## Proteins of a Proteus mirabilis and Enterococcus faecalis dual-species biofilm grown in diluted human urine (rows 1–312 of 4995)

Proteus mirabilis HI4320, a Gram-negative urease producer, and Enterococcus faecalis OG1RF, a Gram-positive lactic acid bacterium, frequently colonize urinary catheters together. The two were seeded together and grown for 24 hours as a biofilm in pooled human urine diluted with saline, in 24-well plates. The biofilm was scraped and pooled, and peptides were matched against a combined database covering both species and Escherichia coli. Only peptides unique to one protein were used.

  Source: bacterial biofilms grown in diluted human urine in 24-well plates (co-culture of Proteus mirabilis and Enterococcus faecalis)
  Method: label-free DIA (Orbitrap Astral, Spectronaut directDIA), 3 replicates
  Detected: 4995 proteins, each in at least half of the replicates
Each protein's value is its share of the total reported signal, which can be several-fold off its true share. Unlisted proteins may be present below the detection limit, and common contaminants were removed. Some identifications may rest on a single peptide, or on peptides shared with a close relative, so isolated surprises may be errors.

gene_or_accession	name	matched_species	abundance (ppm)
WP_004247686.1	porin OmpA		24000
pgk	Phosphoglycerate kinase	Enterococcus faecalis	18000
WP_004248171.1	Lpp/OprI family alanine-zipper lipoprotein		14000
WP_002357098.1	phosphopyruvate hydratase		8200
WP_004246922.1	HU family DNA-binding protein		5600
WP_004247207.1	peroxiredoxin C		5500
groEL	Chaperonin GroEL	Proteus mirabilis	5300
WP_012367683.1			4500
WP_004243268.1	glyceraldehyde-3-phosphate dehydrogenase		4500
WP_004247675.1	porin		4300
WP_012368567.1			4100
WP_004248713.1	OmpH family outer membrane protein		3700
WP_004246387.1	argininosuccinate synthase		3500
WP_002357926.1	NADH peroxidase		3500
WP_002356954.1	metal ABC transporter substrate-binding protein		3400
ptsH	Phosphocarrier protein HPr	Enterococcus faecalis	3300
WP_002357768.1	pyruvate dehydrogenase (acetyl-transferring) E1 component subunit alpha		3300
dnaK	Chaperone protein DnaK	Proteus mirabilis	3100
WP_004244145.1	acetoin reductase		3000
WP_002354782.1	Dps family protein		2900
pgk	Phosphoglycerate kinase	Proteus mirabilis	2800
WP_002356278.1	acyl carrier protein		2700
WP_002357065.1	universal stress protein		2700
ldh1	L-lactate dehydrogenase 1	Enterococcus faecalis	2700
WP_004245720.1	aspartate ammonia-lyase		2600
atpA	ATP synthase subunit alpha	Proteus mirabilis	2600
WP_004244491.1	cystathionine beta-lyase		2600
tuf	Elongation factor Tu	Enterococcus faecalis	2500
WP_004244410.1	citrate synthase		2500
groES	Co-chaperonin GroES	Proteus mirabilis	2500
WP_004242845.1	alkyl hydroperoxide reductase subunit C		2500
rplA	Large ribosomal subunit protein uL1	Proteus mirabilis	2500
rplJ	Large ribosomal subunit protein uL10	Proteus mirabilis	2400
WP_002355996.1	citrate lyase subunit alpha		2400
sucC	Succinate--CoA ligase [ADP-forming] subunit beta	Proteus mirabilis	2400
fusA	Elongation factor G	Proteus mirabilis	2400
WP_002357529.1	formate C-acetyltransferase		2400
WP_004248916.1	ribosome hibernation promoting factor		2300
tyrS1	Tyrosine--tRNA ligase 1	Enterococcus faecalis	2300
rplV	Large ribosomal subunit protein uL22	Enterococcus faecalis	2300
WP_004247317.1	hypothetical protein		2200
WP_004246200.1	RidA family protein		2200
WP_004243800.1	PTS glucose transporter subunit IIA		2200
frr	Ribosome-recycling factor	Enterococcus faecalis	2200
acpP	Acyl carrier protein	Proteus mirabilis	2100
rplB	Large ribosomal subunit protein uL2	Enterococcus faecalis	2100
WP_002355994.1	oxaloacetate decarboxylase subunit alpha		2100
WP_004244496.1	DNA starvation/stationary phase protection protein Dps		2000
rplK	Large ribosomal subunit protein uL11	Proteus mirabilis	2000
rpsE	Small ribosomal subunit protein uS5	Enterococcus faecalis	2000
WP_004243092.1	thiol peroxidase		1900
WP_004246355.1	thioredoxin TrxA		1900
guaA	GMP synthase [glutamine-hydrolyzing]	Enterococcus faecalis	1900
WP_160747730.1	ornithine carbamoyltransferase		1900
rplR	Large ribosomal subunit protein uL18	Enterococcus faecalis	1900
tig	Trigger factor	Proteus mirabilis	1900
rplF	Large ribosomal subunit protein uL6	Proteus mirabilis	1900
WP_002360341.1	30S ribosomal protein S1		1900
WP_004245246.1	YqjD family protein		1900
WP_002355836.1	phosphate acetyltransferase		1800
upp	Uracil phosphoribosyltransferase	Enterococcus faecalis	1800
WP_004244422.1	cytochrome ubiquinol oxidase subunit I		1800
WP_004244077.1	dihydrolipoyl dehydrogenase		1800
WP_004249098.1	dipeptide ABC transporter periplasmic-binding protein DppA		1800
WP_002362045.1	triose-phosphate isomerase		1700
rplO	Large ribosomal subunit protein uL15	Proteus mirabilis	1700
WP_000883409.1	divalent cation tolerance protein CutA		1700
rplA	Large ribosomal subunit protein uL1	Enterococcus faecalis	1700
dnaK	Chaperone protein DnaK	Enterococcus faecalis	1700
WP_048670019.1	50S ribosomal protein L13		1700
WP_004244080.1	pyruvate dehydrogenase (acetyl-transferring), homodimeric type		1600
WP_002356200.1	50S ribosomal protein L4		1600
WP_004250016.1	dihydrodipicolinate synthase family protein		1600
WP_002413390.1			1600
WP_004244955.1	transketolase		1600
WP_004243069.1	BON domain-containing protein		1600
gpmA	2,3-bisphosphoglycerate-dependent phosphoglycerate mutase	Proteus mirabilis	1600
rplE	Large ribosomal subunit protein uL5	Enterococcus faecalis	1600
rpsI	Small ribosomal subunit protein uS9	Proteus mirabilis	1600
tsf	Elongation factor Ts	Proteus mirabilis	1600
tal	Transaldolase	Proteus mirabilis	1500
rplK	Large ribosomal subunit protein uL11	Enterococcus faecalis	1500
pgi	Glucose-6-phosphate isomerase	Enterococcus faecalis	1500
WP_012367547.1			1500
WP_004243249.1	histone-like nucleoid-structuring protein H-NS		1500
rpoB	DNA-directed RNA polymerase subunit beta	Proteus mirabilis	1500
WP_004243743.1	beta-ketoacyl-ACP synthase I		1400
WP_012367734.1	amino acid aminotransferase		1400
rplP	Large ribosomal subunit protein uL16	Enterococcus faecalis	1400
WP_012367757.1			1400
WP_012367667.1			1400
eno	Enolase	Proteus mirabilis	1400
EF_0681	UPF0342 protein EF_0681	Enterococcus faecalis	1400
WP_004247229.1	nucleoid-associated protein HU-beta		1400
WP_004245282.1	stringent starvation protein SspA		1400
rpsI	Small ribosomal subunit protein uS9	Enterococcus faecalis	1400
secB	Protein-export protein SecB	Proteus mirabilis	1400
rpsD	Small ribosomal subunit protein uS4	Proteus mirabilis	1300
WP_002413376.1			1300
WP_004246260.1	inorganic diphosphatase		1300
WP_002413577.1			1300
WP_004246354.1	transcription termination factor Rho		1300
WP_004248927.1	amidohydrolase		1300
WP_004247424.1	glycine betaine/L-proline ABC transporter substrate-binding protein ProX		1300
rplN	Large ribosomal subunit protein uL14	Proteus mirabilis	1300
WP_002355745.1	betaine/proline/choline family ABC transporter ATP-binding protein		1300
rplW	Large ribosomal subunit protein uL23	Enterococcus faecalis	1300
WP_004249689.1	30S ribosomal protein S13		1300
WP_004245053.1	peptidase T		1300
WP_002357432.1	NAD(P)H-dependent oxidoreductase		1300
WP_004244067.1	bifunctional aconitate hydratase 2/2-methylisocitrate dehydratase		1300
WP_004246889.1	FKBP-type peptidyl-prolyl cis-trans isomerase		1300
WP_004244174.1	aldehyde dehydrogenase family protein		1300
WP_002368513.1	extracellular electron transfer flavoprotein PplA		1200
rplJ	Large ribosomal subunit protein uL10	Enterococcus faecalis	1200
WP_002413649.1			1200
WP_004247120.1	NADP-dependent isocitrate dehydrogenase		1200
WP_004244416.1	succinate dehydrogenase flavoprotein subunit		1200
rplB	Large ribosomal subunit protein uL2	Proteus mirabilis	1200
WP_004244519.1	NADP-dependent phosphogluconate dehydrogenase		1200
WP_004248133.1	outer membrane protein OmpW		1200
mdh	Malate dehydrogenase	Proteus mirabilis	1200
ihfA	Integration host factor subunit alpha	Proteus mirabilis	1200
WP_002360005.1	metal ABC transporter ATP-binding protein		1200
rplO	Large ribosomal subunit protein uL15	Enterococcus faecalis	1200
rpsB	Small ribosomal subunit protein uS2	Enterococcus faecalis	1200
WP_000730252.1	gluconate operon transcriptional repressor GntR		1100
WP_004244421.1	succinate--CoA ligase subunit alpha		1100
metE	5-methyltetrahydropteroyltriglutamate--homocysteine methyltransferase	Proteus mirabilis	1100
rplE	Large ribosomal subunit protein uL5	Proteus mirabilis	1100
WP_002356032.1	PTS system mannose/fructose/sorbose family transporter subunit IID		1100
WP_004248606.1	YceI family protein		1100
WP_012367747.1			1100
rpsC	Small ribosomal subunit protein uS3	Enterococcus faecalis	1100
katA	Catalase	Proteus mirabilis	1100
rpmB	Large ribosomal subunit protein bL28	Proteus mirabilis	1100
WP_004246941.1	DNA-directed RNA polymerase subunit alpha		1100
WP_012368045.1	protein YebF		1100
WP_004244272.1	bifunctional UDP-sugar hydrolase/5'-nucleotidase UshA		1100
WP_004247257.1	phosphoenolpyruvate hydrolase family protein		1100
rpsG	Small ribosomal subunit protein uS7	Enterococcus faecalis	1100
WP_002381303.1	oligopeptide ABC transporter substrate-binding protein Opp1A		1100
WP_004242563.1	copper homeostasis periplasmic binding protein CopC		1100
WP_004245336.1	acetyl-CoA carboxylase biotin carboxylase subunit		1100
atpD	ATP synthase subunit beta	Proteus mirabilis	1000
WP_002356123.1	serine--tRNA ligase		1000
WP_002363858.1	glycerol dehydrogenase		1000
ihfB	Integration host factor subunit beta	Proteus mirabilis	1000
WP_012367735.1			1000
WP_004243045.1	superoxide dismutase family protein		1000
WP_004246946.1	30S ribosomal protein S5		1000
rplQ	Large ribosomal subunit protein bL17	Proteus mirabilis	1000
WP_002356367.1	cyclic-di-AMP receptor		1000
WP_002392218.1			1000
rplN	Large ribosomal subunit protein uL14	Enterococcus faecalis	1000
glyA	Serine hydroxymethyltransferase	Proteus mirabilis	1000
WP_004246273.1	peptidylprolyl isomerase		990
WP_002354936.1	DAK2 domain-containing protein		990
WP_012367934.1	xylose isomerase		990
WP_004243453.1	class I fructose-bisphosphate aldolase		980
WP_004244586.1	30S ribosomal protein S1		980
metK	S-adenosylmethionine synthase	Proteus mirabilis	980
WP_002356769.1	Fe-S cluster assembly protein SufB		970
WP_002360155.1	daptomycin-sensing surface protein LiaX		970
argB	Acetylglutamate kinase	Proteus mirabilis	960
WP_012367981.1	lactoylglutathione lyase		950
frr	Ribosome-recycling factor	Proteus mirabilis	940
WP_004243989.1	universal stress protein		930
WP_002354964.1	siderophore ABC transporter substrate-binding protein		930
PMI2289	UPF0325 protein PMI2289	Proteus mirabilis	930
WP_012368873.1	type IV secretion system protein		930
ppaC	Probable manganese-dependent inorganic pyrophosphatase	Enterococcus faecalis	930
WP_004243417.1	thioredoxin-dependent thiol peroxidase		930
WP_002357293.1	ribosome-associated translation inhibitor RaiA		930
pfkA	ATP-dependent 6-phosphofructokinase	Enterococcus faecalis	920
WP_004243172.1	phosphoenolpyruvate synthase		920
adk	Adenylate kinase	Proteus mirabilis	920
PMI1113	Probable transcriptional regulatory protein PMI1113	Proteus mirabilis	910
WP_004246068.1	transcription antiterminator/RNA stability regulator CspE		910
WP_012367446.1	2,5-didehydrogluconate reductase DkgA		910
WP_002413457.1			910
WP_004248511.1	serine protease inhibitor ecotin		900
rplI	Large ribosomal subunit protein bL9	Proteus mirabilis	900
grpE	Protein GrpE	Enterococcus faecalis	890
WP_012367557.1	siderophore ABC transporter substrate-binding protein		890
WP_004248152.1	glutathione transferase GstA		890
luxS	S-ribosylhomocysteine lyase	Enterococcus faecalis	890
WP_002367472.1	ArgE/DapE family deacylase		880
WP_002357586.1	hypothetical protein		880
rpsL	Small ribosomal subunit protein uS12	Enterococcus faecalis	880
fabA	3-hydroxydecanoyl-[acyl-carrier-protein] dehydratase	Proteus mirabilis	880
WP_002360402.1	NADP-specific glutamate dehydrogenase		880
rpmE2	Large ribosomal subunit protein bL31B	Enterococcus faecalis	870
WP_004244758.1	ATP-dependent chaperone ClpB		870
rplC	Large ribosomal subunit protein uL3	Enterococcus faecalis	870
WP_004244418.1	2-oxoglutarate dehydrogenase E1 component		870
WP_000188129.1	macrolide ABC transporter ATP-binding protein/permease MacB		870
WP_004244279.1	molecular chaperone HtpG		860
WP_004243798.1	phosphocarrier protein Hpr		860
serC	Phosphoserine aminotransferase	Proteus mirabilis	860
rplS	Large ribosomal subunit protein bL19	Proteus mirabilis	860
WP_004245101.1	cytochrome o ubiquinol oxidase subunit II		850
WP_002414124.1			850
WP_002355269.1	pyroglutamyl-peptidase I		850
WP_004249769.1	aspartate-semialdehyde dehydrogenase		850
WP_012367948.1			840
WP_004248924.1	serine endoprotease DegQ		830
WP_001197878.1	multidrug efflux RND transporter permease subunit MdtB		830
WP_002356763.1	Fe-S cluster assembly ATPase SufC		830
WP_004252266.1	aminoacyl-histidine dipeptidase		820
WP_002355794.1	oligopeptide ABC transporter ATP-binding protein Opp1D		820
ndk	Nucleoside diphosphate kinase	Proteus mirabilis	820
mscL	Large-conductance mechanosensitive channel	Proteus mirabilis	820
gpmA	2,3-bisphosphoglycerate-dependent phosphoglycerate mutase	Enterococcus faecalis	800
WP_004245895.1	NADPH:quinone reductase		800
WP_001269202.1	kdo(2)-lipid A phosphoethanolamine 7''-transferase		800
WP_012368895.1	ArsA-related P-loop ATPase		790
rpoC	DNA-directed RNA polymerase subunit beta'	Enterococcus faecalis	790
rplP	Large ribosomal subunit protein uL16	Proteus mirabilis	790
hslU	ATP-dependent protease ATPase subunit HslU	Proteus mirabilis	780
WP_012367980.1	enoyl-ACP reductase FabI		780
ileS	Isoleucine--tRNA ligase	Enterococcus faecalis	780
WP_002413949.1			780
efp	Elongation factor P	Enterococcus faecalis	770
WP_002364513.1	ATP-dependent zinc metalloprotease FtsH		760
WP_004248215.1	oligopeptide ABC transporter substrate-binding protein OppA		760
WP_004246958.1	30S ribosomal protein S3		760
WP_012367936.1	MalY/PatB family protein		740
aphA	Class B acid phosphatase	Proteus mirabilis	740
WP_012368717.1			730
WP_002356337.1	DUF3042 family protein		720
WP_002355524.1	peptidylprolyl isomerase		720
arcA	Arginine deiminase	Enterococcus faecalis	720
tsf	Elongation factor Ts	Enterococcus faecalis	720
WP_004243139.1	superoxide dismutase		720
WP_002357093.1	type I glyceraldehyde-3-phosphate dehydrogenase		720
rpsL	Small ribosomal subunit protein uS12	Proteus mirabilis	720
WP_004243205.1	universal stress protein		720
WP_004245226.1	two-component system response regulator ArcA		710
rplU	Large ribosomal subunit protein bL21	Proteus mirabilis	710
WP_002356552.1	ATP synthase F0 subunit C		710
WP_004248535.1	phosphoglycerate dehydrogenase		710
WP_002357956.1	ribonuclease J		710
WP_002355987.1	SDR family oxidoreductase		700
WP_004246272.1	3'(2'),5'-bisphosphate nucleotidase CysQ		700
gatB	Aspartyl/glutamyl-tRNA(Asn/Gln) amidotransferase subunit B	Enterococcus faecalis	690
rpiA	Ribose-5-phosphate isomerase A	Proteus mirabilis	690
atpA	ATP synthase subunit alpha	Enterococcus faecalis	690
WP_012368007.1			690
WP_004244664.1	asparagine--tRNA ligase		690
WP_001144069.1	30S ribosomal protein S21		690
WP_002367212.1	alkyl hydroperoxide reductase subunit C		690
WP_002360034.1	aspartate--tRNA ligase		680
WP_002384070.1	transcription termination/antitermination protein NusG		680
rpmJ	Large ribosomal subunit protein bL36	Enterococcus faecalis	670
WP_004244776.1	S-ribosylhomocysteine lyase		670
ilvC	Ketol-acid reductoisomerase (NADP(+))	Proteus mirabilis	670
WP_041161638.1			670
WP_004248707.1	MetQ/NlpA family lipoprotein		670
WP_004243799.1	phosphoenolpyruvate-protein phosphotransferase PtsI		670
WP_002365057.1	cyclic di-AMP binding protein CbpA		660
WP_002355906.1	glucose-6-phosphate dehydrogenase		650
WP_004242823.1	DUF1471 family protein YdgH		640
WP_002413493.1			640
metG	Methionine--tRNA ligase	Proteus mirabilis	640
purC	Phosphoribosylaminoimidazole-succinocarboxamide synthase	Proteus mirabilis	640
rraA	Regulator of ribonuclease activity A	Proteus mirabilis	640
WP_002357314.1	UTP--glucose-1-phosphate uridylyltransferase GalU		630
adk	Adenylate kinase	Enterococcus faecalis	630
infC	Translation initiation factor IF-3	Proteus mirabilis	630
WP_002355874.1	Asp23/Gls24 family envelope stress response protein		630
WP_002384386.1	type 1 glycerol-3-phosphate oxidase		630
tpiA	Triosephosphate isomerase	Proteus mirabilis	630
WP_004248168.1	pyruvate kinase PykF		620
WP_002375712.1			620
WP_002413500.1	amidohydrolase family protein		620
WP_004246627.1	tryptophan--tRNA ligase		610
ackA	Acetate kinase	Enterococcus faecalis	610
WP_004243573.1	transcription antiterminator/RNA stability regulator CspE		610
WP_004246792.1	two-component system response regulator OmpR		610
WP_002357319.1	catabolite control protein A		610
rpsP	Small ribosomal subunit protein bS16	Enterococcus faecalis	610
WP_002356519.1	diacylglycerol kinase family protein		610
pckA	Phosphoenolpyruvate carboxykinase (ATP)	Proteus mirabilis	610
gcvP	Glycine dehydrogenase (decarboxylating)	Proteus mirabilis	600
WP_012368459.1			600
deoD	Purine nucleoside phosphorylase DeoD-type	Proteus mirabilis	600
WP_012368079.1	D-amino-acid transaminase		600
WP_004244952.1	class II fructose-bisphosphate aldolase		600
WP_004245456.1	acetyl-CoA carboxylase carboxyl transferase subunit alpha		590
WP_002379317.1	lactate utilization protein C		590
WP_002413785.1			580
WP_012368731.1			580
WP_002355949.1	pyruvate kinase		580
rpsO	Small ribosomal subunit protein uS15	Proteus mirabilis	580
WP_012368678.1			580
WP_002366176.1	fructose-specific PTS transporter subunit EIIC		580
WP_004244576.1	formate C-acetyltransferase		580
kdsA	2-dehydro-3-deoxyphosphooctonate aldolase	Proteus mirabilis	580
upp	Uracil phosphoribosyltransferase	Proteus mirabilis	580
WP_004245023.1	iron transporter		570
WP_004246801.1	glutamate--ammonia ligase		570
WP_004243837.1	aminopeptidase PepB		570
WP_012367449.1			570
WP_000228473.1	leucine-responsive transcriptional regulator Lrp		570
WP_002354916.1	DNA-directed RNA polymerase subunit omega		560
dapD	2,3,4,5-tetrahydropyridine-2,6-dicarboxylate N-succinyltransferase	Proteus mirabilis	560
WP_004245378.1	M48 family metallopeptidase		560
WP_002355743.1	osmoprotectant ABC transporter substrate-binding protein		560
WP_012368845.1	isoprenoid biosynthesis glyoxalase ElbB		560
WP_000801189.1	Gfo/Idh/MocA family oxidoreductase		560
WP_002370392.1	ABC transporter substrate-binding protein		560

P. mirabilis outer membrane proteins (OmpA, a porin, an OmpH-family protein and an Lpp/OprI-family lipoprotein) sit beside abundant E. faecalis fermentative enzymes such as enolase, L-lactate dehydrogenase, pyruvate formate-lyase, the HPr phosphocarrier and NADH peroxidase. E. faecalis citrate lyase and oxaloacetate decarboxylase also rank high, which fits citrate fermentation, since urine contains citrate. Because two organisms are mixed, ranks partly reflect how much of the biofilm each species makes up.